Title: Aph1a Gamma-secretase subunit APH-1A, Mus musculus [Q8BVF7]

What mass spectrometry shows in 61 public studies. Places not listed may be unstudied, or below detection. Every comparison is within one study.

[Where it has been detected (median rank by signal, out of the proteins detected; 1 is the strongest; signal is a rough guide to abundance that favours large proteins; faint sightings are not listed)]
• peritoneal macrophages	no. 1500 of 6800 (1 study)
• splenic red pulp macrophages	no. 1700 of 6400 (1 study)
• BV-2 cells	no. 2600 of 8100 (1 study)
• cultured microglia	no. 2700 of 7000 (1 study)
• saliva	no. 1500 of 2200 (1 study)
• cortical neurons	no. 3100 of 6900 (1 study)
• kidney tubules	no. 3100 of 6600 (1 study)
• intestinal epithelial cells	no. 3300 of 7300 (1 study)
• γδT17 cells	no. 3200 of 6100 (1 study)
• colon	no. 4100 of 9400 (2 studies, 2600 to 5600)
• mast cells	no. 3400 of 6600 (1 study)
• kidney glomerulus	no. 4000 of 8800 (1 study)
• NIH-3T3 cells	no. 3700 of 6800 (1 study)
• embryonic fibroblasts	no. 4100 of 8200 (5 studies, 2900 to 4900)
• fibroblasts	no. 4000 of 7900 (1 study)
• kidney	no. 4000 of 7500 (4 studies, 2400 to 7200)
• paw skin	no. 3900 of 6900 (2 studies, 3600 to 4200)
• liver	no. 4400 of 8600 (5 studies, 2000 to 4900)
• pancreatic islets	no. 4400 of 8500 (2 studies, 3300 to 5400)
• hepatoma cells	no. 4500 of 8600 (1 study)
• bone marrow-derived macrophages	no. 3900 of 6300 (3 studies, 3800 to 4300)
• visceral adipose tissue	no. 4600 of 8700 (1 study)
• IMG microglial cells	no. 4500 of 7700 (2 studies, 4300 to 4700)
• brown adipose tissue	no. 4500 of 7900 (1 study)
• lung	no. 4900 of 9100 (2 studies, 4500 to 5300)
• CD8+ T cells	no. 4400 of 7200 (2 studies, 4100 to 4600)
• spinal cord macrophages	no. 4800 of 8400 (1 study)
• MutuDC cells	no. 4400 of 6400 (1 study)
• gonadal white adipocytes	no. 4800 of 7600 (1 study)
• CD4+ T cells	no. 4700 of 7100 (3 studies, 4200 to 4900)
• brain endothelial cells	no. 4800 of 7200 (1 study)
• testis	no. 5300 of 8600 (1 study)
• brain	no. 5000 of 7400 (2 studies, 4800 to 5100)
• subcutaneous adipose tissue	no. 5400 of 8700 (1 study)
• primary neurons	no. 5900 of 9200 (1 study)

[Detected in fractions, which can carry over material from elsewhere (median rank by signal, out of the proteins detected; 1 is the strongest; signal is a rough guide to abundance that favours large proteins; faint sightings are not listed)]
• E0771 LM2 cells, plasma membrane	no. 520 of 3300 (1 study)
• gonadal white adipocytes, culture medium	no. 1200 of 6900 (1 study)

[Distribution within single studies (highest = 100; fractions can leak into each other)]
• BV-2 cells 100, cultured microglia 66
• fractions of 4T1 cells: motile vesicles 100, 2800 g pellet 49, small extracellular vesicles 35, blebbisomes 32, down to large extracellular vesicles 31

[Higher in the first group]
• activated vs naive [primary B cells from mouse lymph nodes]: 3.6-fold (n=3)
• LPS and IL-4 (24 h) vs naive [CD19+ B cells sorted from lymph nodes of adult C57BL/6 mice]: 2.3-fold (n=3)
• anti-CD40 (40 h) vs naive [B cells purified from lymph nodes of adult C57BL/6 mice]: 2.3-fold (n=3)
• anti-CD40 + IL-4 (40 h) vs naive [B cells purified from lymph nodes of adult C57BL/6 mice]: 3.1-fold (n=3)
• anti-IgM (40 h) vs naive [B cells purified from lymph nodes of adult C57BL/6 mice]: 2.3-fold (n=3)
• anti-IgM + anti-CD40 (40 h) vs naive [B cells purified from lymph nodes of adult C57BL/6 mice]: 1.8-fold (n=3); this study has 2 more such comparisons
• CYLD-deficient vs wild-type, day 4 of reprogramming [mouse embryonic fibroblasts and early iPSC colonies during reprogramming with Yamanaka factors]: 1.8-fold (n=3)
• C26 tumour-bearing cachexia vs PBS control, both vehicle-treated [liver of adult male CD2F1 mice]: 1.5-fold (n=4)
• IgE and IL-4 vs untreated [cultured primary mouse mast cells]: 2-fold (n=4)
• IgE, IL-4 and IL-33 vs untreated [cultured primary mouse mast cells]: 1.5-fold (n=4)
• cerulein-induced acute pancreatitis vs sham [pancreas of mice]: 1.7-fold (n=6)
• IFN-γ activation vs resting [phagosomes isolated from RAW264.7 mouse macrophages]: 5.2-fold (n=3)

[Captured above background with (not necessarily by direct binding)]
• PSD95 intrabody-TurboID vs control TurboID, wild-type mice, 6 months [biotinylated proteins captured from hippocampal CA1 pyramidal neurons of mice]: quantified only in WT 6m PSD95 (n=4)
• hydroxylamine-treated vs no-hydroxylamine control, LPS-stimulated cells [acyl-biotin exchange pull-downs from immortalized mouse bone marrow-derived macrophages]: quantified only in LPS HA+ (n=3)
• LysoTag (L+) lysosome IP vs control (L-) IP [lysosome immunoprecipitates from liver of adult mice]: 43-fold (n=3)

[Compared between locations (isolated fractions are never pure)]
• MoVes vs small EVs [extracellular vesicles from mouse 4T1 breast cancer cells]: 2.9-fold higher (n=3)
• MoVes vs large EVs [extracellular vesicles from mouse 4T1 breast cancer cells]: 2.7-fold higher (n=3)

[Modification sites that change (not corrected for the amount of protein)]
• S257 phosphorylation (Q8BVF7): human ULK1 re-expression vs vector control, both starved in HBSS [ULK1/ULK2 double knockout mouse embryonic fibroblasts]: 12-fold higher (n=5)
• Y256 phosphotyrosine (Q8BVF7): Fgfr2 lacking exon 18 vs full-length Fgfr2 [mouse NMuMG mammary epithelial cells stably expressing the indicated construct]: 1.6-fold higher (n=3)